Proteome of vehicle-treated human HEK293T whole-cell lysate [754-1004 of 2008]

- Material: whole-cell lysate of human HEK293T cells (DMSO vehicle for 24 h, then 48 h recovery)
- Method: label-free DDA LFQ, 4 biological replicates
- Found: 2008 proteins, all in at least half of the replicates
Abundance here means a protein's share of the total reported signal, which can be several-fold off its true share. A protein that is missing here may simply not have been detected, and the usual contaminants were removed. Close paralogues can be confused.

- MTPN (Myotrophin) [P58546] | 0.015%
- HUWE1 (E3 ubiquitin-protein ligase HUWE1) [Q7Z6Z7] | 0.015%
- CLIC1 (Chloride intracellular channel protein 1) [O00299] | 0.015%
- PSMA3 (Proteasome subunit alpha type-3) [P25788] | 0.015%
- TOMM70 (Mitochondrial import receptor subunit TOM70) [O94826] | 0.015%
- TMX1 (Thioredoxin-related transmembrane protein 1) [Q9H3N1] | 0.015%
- DCTN1 (Dynactin subunit 1) [Q14203] | 0.015%
- NIPSNAP1 (Protein NipSnap homolog 1) [Q9BPW8] | 0.015%
- MTCH2 (Mitochondrial carrier homolog 2) [Q9Y6C9] | 0.015%
- NAA15 (N-alpha-acetyltransferase 15, NatA auxiliary subunit) [Q9BXJ9] | 0.015%
- ADSS2 (Adenylosuccinate synthetase isozyme 2) [P30520] | 0.015%
- WDR1 (WD repeat-containing protein 1) [O75083] | 0.015%
- RBM28 (RNA-binding protein 28) [Q9NW13] | 0.015%
- PRMT5 (Protein arginine N-methyltransferase 5) [O14744] | 0.015%
- GRPEL1 (GrpE protein homolog 1, mitochondrial) [Q9HAV7] | 0.015%
- MAP2K2 (Dual specificity mitogen-activated protein kinase kinase 2) [P36507] | 0.015%
- CCAR2 (Cell cycle and apoptosis regulator protein 2) [Q8N163] | 0.015%
- DLST (Dihydrolipoyllysine-residue succinyltransferase component of 2-oxoglutarate dehydrogenase complex, mitochondrial) [P36957] | 0.014%
- PGAM5 (Serine/threonine-protein phosphatase PGAM5, mitochondrial) [Q96HS1] | 0.014%
- VRK1 (Serine/threonine-protein kinase VRK1) [Q99986] | 0.014%
- DDX19A (ATP-dependent RNA helicase DDX19A) [Q9NUU7] | 0.014%
- PIN1 (Peptidyl-prolyl cis-trans isomerase NIMA-interacting 1) [Q13526] | 0.014%
- UQCRFS1/UQCRFS1P1 (Cytochrome b-c1 complex subunit Rieske, mitochondrial) [P47985] | 0.014%
- EEF1A2 (Elongation factor 1-alpha 2) [Q05639] | 0.014%
- IPO7 (Importin-7) [O95373] | 0.014%
- CBX5 (Chromobox protein homolog 5) [P45973] | 0.014%
- DAZAP1 (DAZ-associated protein 1) [Q96EP5] | 0.014%
- NAA10 (N-alpha-acetyltransferase 10) [P41227] | 0.014%
- NDUFS3 (NADH dehydrogenase [ubiquinone] iron-sulfur protein 3, mitochondrial) [O75489] | 0.014%
- SUMO1 (Small ubiquitin-related modifier 1) [P63165] | 0.014%
- PPA2 (Inorganic pyrophosphatase 2, mitochondrial) [Q9H2U2] | 0.014%
- ACTL6A (Actin-like protein 6A) [O96019] | 0.014%
- AGK (Acylglycerol kinase, mitochondrial) [Q53H12] | 0.014%
- PITPNB (Phosphatidylinositol transfer protein beta isoform) [P48739] | 0.014%
- YWHAG (14-3-3 protein gamma) [P61981] | 0.014%
- HSD17B12 (Very-long-chain 3-oxoacyl-CoA reductase) [Q53GQ0] | 0.014%
- CSTF2 (Cleavage stimulation factor subunit 2) [P33240] | 0.014%
- CTPS1 (CTP synthase 1) [P17812] | 0.014%
- EXOSC10 (Exosome complex component 10) [Q01780] | 0.014%
- MPI (Mannose-6-phosphate isomerase) [P34949] | 0.014%
- PNP (Purine nucleoside phosphorylase) [P00491] | 0.014%
- RAB10 (Ras-related protein Rab-10) [P61026] | 0.014%
- CORO1C (Coronin-1C) [Q9ULV4] | 0.014%
- SAFB2 (Scaffold attachment factor B2) [Q14151] | 0.014%
- ABCF2 (ATP-binding cassette sub-family F member 2) [Q9UG63] | 0.014%
- UTP18 (U3 small nucleolar RNA-associated protein 18 homolog) [Q9Y5J1] | 0.013%
- SEPTIN9 (Septin-9) [Q9UHD8] | 0.013%
- PABPN1 (Polyadenylate-binding protein 2) [Q86U42] | 0.013%
- PRPF3 (U4/U6 small nuclear ribonucleoprotein Prp3) [O43395] | 0.013%
- MTREX (Exosome RNA helicase MTR4) [P42285] | 0.013%
- PSMA4 (Proteasome subunit alpha type-4) [P25789] | 0.013%
- PLRG1 (Pleiotropic regulator 1) [O43660] | 0.013%
- PSMD11 (26S proteasome non-ATPase regulatory subunit 11) [O00231] | 0.013%
- RRP12 (RRP12-like protein) [Q5JTH9] | 0.013%
- ALDH3A2 (Aldehyde dehydrogenase family 3 member A2) [P51648] | 0.013%
- EIF3E (Eukaryotic translation initiation factor 3 subunit E) [P60228] | 0.013%
- SNRPE (Small nuclear ribonucleoprotein E) [P62304] | 0.013%
- PGM1 (Phosphoglucomutase-1) [P36871] | 0.013%
- ESYT1 (Extended synaptotagmin-1) [Q9BSJ8] | 0.013%
- VAPB (Vesicle-associated membrane protein-associated protein B/C) [O95292] | 0.013%
- CSNK2B (Casein kinase II subunit beta) [P67870] | 0.013%
- RAB14 (Ras-related protein Rab-14) [P61106] | 0.013%
- CCAR1 (Cell division cycle and apoptosis regulator protein 1) [Q8IX12] | 0.013%
- COPB2 (Coatomer subunit beta') [P35606] | 0.013%
- PFKL (ATP-dependent 6-phosphofructokinase, liver type) [P17858] | 0.013%
- CYC1 (Cytochrome c1, heme protein, mitochondrial) [P08574] | 0.013%
- PIGS (GPI-anchor transamidase component PIGS) [Q96S52] | 0.013%
- TRMT10C (tRNA methyltransferase 10 homolog C) [Q7L0Y3] | 0.013%
- PTGES3 (Prostaglandin E synthase 3) [Q15185] | 0.013%
- DSG2 (Desmoglein-2) [Q14126] | 0.013%
- LMAN2 (Vesicular integral-membrane protein VIP36) [Q12907] | 0.013%
- IDH1 (Isocitrate dehydrogenase [NADP] cytoplasmic) [O75874] | 0.013%
- ETF1 (Eukaryotic peptide chain release factor subunit 1) [P62495] | 0.012%
- PRPF6 (Pre-mRNA-processing factor 6) [O94906] | 0.012%
- USO1 (General vesicular transport factor p115) [O60763] | 0.012%
- CCDC12 (Coiled-coil domain-containing protein 12) [Q8WUD4] | 0.012%
- NDUFA9 (NADH dehydrogenase [ubiquinone] 1 alpha subcomplex subunit 9, mitochondrial) [Q16795] | 0.012%
- LRRC47 (Leucine-rich repeat-containing protein 47) [Q8N1G4] | 0.012%
- GLRX3 (Glutaredoxin-3) [O76003] | 0.012%
- BAZ1B (Tyrosine-protein kinase BAZ1B) [Q9UIG0] | 0.012%
- TNPO1 (Transportin-1) [Q92973] | 0.012%
- SAE1 (SUMO-activating enzyme subunit 1) [Q9UBE0] | 0.012%
- MARCKSL1 (MARCKS-related protein) [P49006] | 0.012%
- EDC4 (Enhancer of mRNA-decapping protein 4) [Q6P2E9] | 0.012%
- NMT1 (Glycylpeptide N-tetradecanoyltransferase 1) [P30419] | 0.012%
- ERP44 (Endoplasmic reticulum resident protein 44) [Q9BS26] | 0.012%
- RNPEP (Aminopeptidase B) [Q9H4A4] | 0.012%
- RHOA (Transforming protein RhoA) [P61586] | 0.012%
- USP7 (Ubiquitin carboxyl-terminal hydrolase 7) [Q93009] | 0.012%
- SEC23A (Protein transport protein Sec23A) [Q15436] | 0.012%
- HDHD5 (Haloacid dehalogenase-like hydrolase domain-containing 5) [Q9BXW7] | 0.012%
- RAB2A (Ras-related protein Rab-2A) [P61019] | 0.012%
- NAMPT (Nicotinamide phosphoribosyltransferase) [P43490] | 0.012%
- ATP6V1B2 (V-type proton ATPase subunit B, brain isoform) [P21281] | 0.012%
- GDI1 (Rab GDP dissociation inhibitor alpha) [P31150] | 0.012%
- TFG (Protein TFG) [Q92734] | 0.012%
- FSCN1 (Fascin) [Q16658] | 0.012%
- TCERG1 (Transcription elongation regulator 1) [O14776] | 0.012%
- SRRM1 (Serine/arginine repetitive matrix protein 1) [Q8IYB3] | 0.012%
- NANS (N-acetylneuraminate-9-phosphate synthase) [Q9NR45] | 0.012%
- CRKL (Crk-like protein) [P46109] | 0.012%
- MTDH (Protein LYRIC) [Q86UE4] | 0.012%
- RANBP2 (E3 SUMO-protein ligase RanBP2) [P49792] | 0.012%
- REEP5 (Receptor expression-enhancing protein 5) [Q00765] | 0.012%
- HMGN5 (High mobility group nucleosome-binding domain-containing protein 5) [P82970] | 0.011%
- YTHDF2 (YTH domain-containing family protein 2) [Q9Y5A9] | 0.011%
- OTUB1 (Ubiquitin thioesterase OTUB1) [Q96FW1] | 0.011%
- SAR1A (Small COPII coat GTPase SAR1A) [Q9NR31] | 0.011%
- RPF2 (Ribosome production factor 2 homolog) [Q9H7B2] | 0.011%
- PRPF40A (Pre-mRNA-processing factor 40 homolog A) [O75400] | 0.011%
- NUP98 (Nuclear pore complex protein Nup98-Nup96) [P52948] | 0.011%
- NUP155 (Nuclear pore complex protein Nup155) [O75694] | 0.011%
- ACTR3 (Actin-related protein 3) [P61158] | 0.011%
- TRA2A (Transformer-2 protein homolog alpha) [Q13595] | 0.011%
- CPNE3 (Copine-3) [O75131] | 0.011%
- PSMB3 (Proteasome subunit beta type-3) [P49720] | 0.011%
- POLDIP3 (Polymerase delta-interacting protein 3) [Q9BY77] | 0.011%
- PPIH (Peptidyl-prolyl cis-trans isomerase H) [O43447] | 0.011%
- UBA2 (SUMO-activating enzyme subunit 2) [Q9UBT2] | 0.011%
- GRHPR (Glyoxylate reductase/hydroxypyruvate reductase) [Q9UBQ7] | 0.011%
- DDX39A (ATP-dependent RNA helicase DDX39A) [O00148] | 0.011%
- BUB3 (Mitotic checkpoint protein BUB3) [O43684] | 0.011%
- PSMB2 (Proteasome subunit beta type-2) [P49721] | 0.011%
- SEPTIN11 (Septin-11) [Q9NVA2] | 0.011%
- DPYSL2 (Dihydropyrimidinase-related protein 2) [Q16555] | 0.011%
- MPST (3-mercaptopyruvate sulfurtransferase) [P25325] | 0.011%
- WBP11 (WW domain-binding protein 11) [Q9Y2W2] | 0.011%
- ABHD10 (Palmitoyl-protein thioesterase ABHD10, mitochondrial) [Q9NUJ1] | 0.011%
- TMEM43 (Transmembrane protein 43) [Q9BTV4] | 0.011%
- NUDT21 (Cleavage and polyadenylation specificity factor subunit 5) [O43809] | 0.011%
- SORD (Sorbitol dehydrogenase) [Q00796] | 0.011%
- GNB2 (Guanine nucleotide-binding protein G(I)/G(S)/G(T) subunit beta-2) [P62879] | 0.011%
- PMPCB (Mitochondrial-processing peptidase subunit beta) [O75439] | 0.011%
- HSPB1 (Heat shock protein beta-1) [P04792] | 0.011%
- DNAJA2 (DnaJ homolog subfamily A member 2) [O60884] | 0.011%, seen in 3 of 4
- SNRPG/SNRPGP15 (Small nuclear ribonucleoprotein G) [P62308] | 0.011%
- ACSL3 (Fatty acid CoA ligase Acsl3) [O95573] | 0.011%
- AGPS (Alkyldihydroxyacetonephosphate synthase, peroxisomal) [O00116] | 0.011%
- HSDL2 (Hydroxysteroid dehydrogenase-like protein 2) [Q6YN16] | 0.011%
- GSTO1 (Glutathione S-transferase omega-1) [P78417] | 0.011%
- H3-3A (Histone H3.3) [P84243] | 0.011%
- UBR4 (E3 ubiquitin-protein ligase UBR4) [Q5T4S7] | 0.011%
- DNAJC7 (DnaJ homolog subfamily C member 7) [Q99615] | 0.011%
- FAF2 (FAS-associated factor 2) [Q96CS3] | 0.011%
- SAP18 (Histone deacetylase complex subunit SAP18) [O00422] | 0.011%
- PSMD14 (26S proteasome non-ATPase regulatory subunit 14) [O00487] | 0.011%
- ELOC (Elongin-C) [Q15369] | 0.011%
- TTLL12 (Tubulin--tyrosine ligase-like protein 12) [Q14166] | 0.01%
- NSDHL (Sterol-4-alpha-carboxylate 3-dehydrogenase, decarboxylating) [Q15738] | 0.01%
- RO60 (RNA-binding protein RO60) [P10155] | 0.01%
- ACAA2 (3-ketoacyl-CoA thiolase, mitochondrial) [P42765] | 0.01%
- APMAP (Adipocyte plasma membrane-associated protein) [Q9HDC9] | 0.01%
- DFFA (DNA fragmentation factor subunit alpha) [O00273] | 0.01%, seen in 3 of 4
- EIF4E (Eukaryotic translation initiation factor 4E) [P06730] | 0.01%
- ACTR2 (Actin-related protein 2) [P61160] | 0.01%
- NUP50 (Nuclear pore complex protein Nup50) [Q9UKX7] | 0.01%
- FAM50A (Protein FAM50A) [Q14320] | 0.01%
- PRPF4 (U4/U6 small nuclear ribonucleoprotein Prp4) [O43172] | 0.01%
- MYDGF (Myeloid-derived growth factor) [Q969H8] | 0.01%
- SRSF11 (Serine/arginine-rich splicing factor 11) [Q05519] | 0.01%
- TECR (Very-long-chain enoyl-CoA reductase) [Q9NZ01] | 0.01%
- TIAL1 (Nucleolysin TIAR) [Q01085] | 0.01%
- STT3A (Dolichyl-diphosphooligosaccharide--protein glycosyltransferase subunit STT3A) [P46977] | 0.01%
- CDV3 (Protein CDV3 homolog) [Q9UKY7] | 0.01%
- SCFD1 (Sec1 family domain-containing protein 1) [Q8WVM8] | 0.01%
- DDX27 (Probable ATP-dependent RNA helicase DDX27) [Q96GQ7] | 0.01%
- RAE1 (mRNA export factor RAE1) [P78406] | 0.01%
- NKRF (NF-kappa-B-repressing factor) [O15226] | 0.01%
- SF3B4 (Splicing factor 3B subunit 4) [Q15427] | 0.01%
- TFRC (Transferrin receptor protein 1) [P02786] | 0.01%
- PIN4 (Peptidyl-prolyl cis-trans isomerase NIMA-interacting 4) [Q9Y237] | 0.01%
- YTHDC1 (YTH domain-containing protein 1) [Q96MU7] | 0.0099%
- IDE (Insulin-degrading enzyme) [P14735] | 0.0099%
- PPP1R8 (Nuclear inhibitor of protein phosphatase 1) [Q12972] | 0.0099%
- ARL8B (ADP-ribosylation factor-like protein 8B) [Q9NVJ2] | 0.0099%
- MAPK1 (Mitogen-activated protein kinase 1) [P28482] | 0.0099%
- YWHAH (14-3-3 protein eta) [Q04917] | 0.0099%
- MPHOSPH10 (U3 small nucleolar ribonucleoprotein protein MPP10) [O00566] | 0.0099%
- BCCIP (BRCA2 and CDKN1A-interacting protein) [Q9P287] | 0.0099%
- NDUFV1 (NADH dehydrogenase [ubiquinone] flavoprotein 1, mitochondrial) [P49821] | 0.0098%
- SACM1L (Phosphatidylinositol-3-phosphatase SAC1) [Q9NTJ5] | 0.0098%
- SMARCA4 (SWI/SNF-related matrix-associated actin-dependent regulator of chromatin subfamily A member 4) [P51532] | 0.0098%
- ZC3H14 (Zinc finger CCCH domain-containing protein 14) [Q6PJT7] | 0.0098%
- SUCLG2 (Succinate--CoA ligase [GDP-forming] subunit beta, mitochondrial) [Q96I99] | 0.0097%
- DDX42 (ATP-dependent RNA helicase DDX42) [Q86XP3] | 0.0097%
- HMOX2 (Heme oxygenase 2) [P30519] | 0.0097%
- AP2B1 (AP-2 complex subunit beta) [P63010] | 0.0097%
- GFM1 (Elongation factor G, mitochondrial) [Q96RP9] | 0.0097%
- COPG1 (Coatomer subunit gamma-1) [Q9Y678] | 0.0097%
- GLS (Glutaminase kidney isoform, mitochondrial) [O94925] | 0.0096%
- FKBP8 (Peptidyl-prolyl cis-trans isomerase FKBP8) [Q14318] | 0.0096%
- PAFAH1B1 (Platelet-activating factor acetylhydrolase IB subunit beta) [P43034] | 0.0096%
- SNRPB2 (U2 small nuclear ribonucleoprotein B'') [P08579] | 0.0095%
- BOP1 (Ribosome biogenesis protein BOP1) [Q14137] | 0.0095%
- NOP16 (Nucleolar protein 16) [Q9Y3C1] | 0.0095%
- SRM (Spermidine synthase) [P19623] | 0.0095%
- ABCF1 (ATP-binding cassette sub-family F member 1) [Q8NE71] | 0.0095%
- MANF (Mesencephalic astrocyte-derived neurotrophic factor) [P55145] | 0.0095%
- CTSD (Cathepsin D) [P07339] | 0.0094%
- TMA7 (Translation machinery-associated protein 7) [Q9Y2S6] | 0.0094%
- UTP14A (U3 small nucleolar RNA-associated protein 14 homolog A) [Q9BVJ6] | 0.0094%
- CHTOP (Chromatin target of PRMT1 protein) [Q9Y3Y2] | 0.0094%
- CNPY2 (Protein canopy homolog 2) [Q9Y2B0] | 0.0094%
- PSME3 (Proteasome activator complex subunit 3) [P61289] | 0.0094%
- CLIC4 (Chloride intracellular channel protein 4) [Q9Y696] | 0.0094%
- H1-3 (Histone H1.3) [P16402] | 0.0093%
- CNN3 (Calponin-3) [Q15417] | 0.0093%
- EBP (3-beta-hydroxysteroid-Delta(8),Delta(7)-isomerase) [Q15125] | 0.0092%
- PPIL1 (Peptidyl-prolyl cis-trans isomerase-like 1) [Q9Y3C6] | 0.0092%
- AHNAK (Neuroblast differentiation-associated protein AHNAK) [Q09666] | 0.0092%
- HMGA1 (High mobility group protein HMG-I/HMG-Y) [P17096] | 0.0092%
- NUTF2 (Nuclear transport factor 2) [P61970] | 0.0092%, seen in 3 of 4
- SCO1 (Protein SCO1 homolog, mitochondrial) [O75880] | 0.0092%
- HAT1 (Histone acetyltransferase type B catalytic subunit) [O14929] | 0.0092%
- FABP5 (Fatty acid-binding protein 5) [Q01469] | 0.0092%
- TMED9 (Transmembrane emp24 domain-containing protein 9) [Q9BVK6] | 0.0091%
- SPCS2 (Signal peptidase complex subunit 2) [Q15005] | 0.0091%
- MYL12A/MYL12B/MYL9 (Myosin regulatory light chain 12A) [P19105] | 0.0091%
- PLIN3 (Perilipin-3) [O60664] | 0.0091%
- POR (NADPH--cytochrome P450 reductase) [P16435] | 0.0091%
- CLNS1A (Methylosome subunit pICln) [P54105] | 0.0091%
- MTAP (S-methyl-5'-thioadenosine phosphorylase) [Q13126] | 0.0091%
- DNPH1 (5-hydroxymethyl-dUMP N-hydrolase) [O43598] | 0.0091%
- DCXR (L-xylulose reductase) [Q7Z4W1] | 0.009%
- PSMD10 (26S proteasome non-ATPase regulatory subunit 10) [O75832] | 0.009%
- CLINT1 (Clathrin interactor 1) [Q14677] | 0.009%, seen in 3 of 4
- HARS1 (Histidine--tRNA ligase, cytoplasmic) [P12081] | 0.009%
- ACOT1 (Acyl-coenzyme A thioesterase 1) [Q86TX2] | 0.009%
- GLA (Alpha-galactosidase A) [P06280] | 0.009%
- IPO4 (Importin-4) [Q8TEX9] | 0.009%
- PAFAH1B3 (Platelet-activating factor acetylhydrolase IB subunit alpha1) [Q15102] | 0.0089%
- DDX54 (ATP-dependent RNA helicase DDX54) [Q8TDD1] | 0.0089%
- TXNDC17 (Thioredoxin domain-containing protein 17) [Q9BRA2] | 0.0088%
- CNP (2',3'-cyclic-nucleotide 3'-phosphodiesterase) [P09543] | 0.0088%
- SEC61A1 (Protein transport protein Sec61 subunit alpha isoform 1) [P61619] | 0.0088%
- EIF2S2 (Eukaryotic translation initiation factor 2 subunit 2) [P20042] | 0.0088%
- BPNT1 (3'(2'),5'-bisphosphate nucleotidase 1) [O95861] | 0.0087%
- MYL1/MYL3 (Myosin light chain 1/3, skeletal muscle isoform) [P05976] | 0.0087%
- PMPCA (Mitochondrial-processing peptidase subunit alpha) [Q10713] | 0.0087%
- MSH2 (DNA mismatch repair protein Msh2) [P43246] | 0.0087%
- NIP7 (60S ribosome subunit biogenesis protein NIP7 homolog) [Q9Y221] | 0.0087%
- ANXA11 (Annexin A11) [P50995] | 0.0087%
- SON (Protein SON) [P18583] | 0.0087%
- HIBADH (3-hydroxyisobutyrate dehydrogenase, mitochondrial) [P31937] | 0.0087%
- MRI1 (Methylthioribose-1-phosphate isomerase) [Q9BV20] | 0.0086%
- NDUFA12 (NADH dehydrogenase [ubiquinone] 1 alpha subcomplex subunit 12) [Q9UI09] | 0.0086%
- MRPS31 (Small ribosomal subunit protein mS31) [Q92665] | 0.0086%
- NUP205 (Nuclear pore complex protein Nup205) [Q92621] | 0.0086%
- ATXN2L (Ataxin-2-like protein) [Q8WWM7] | 0.0085%
- NOP14 (Nucleolar protein 14) [P78316] | 0.0085%
- WDR18 (WD repeat-containing protein 18) [Q9BV38] | 0.0085%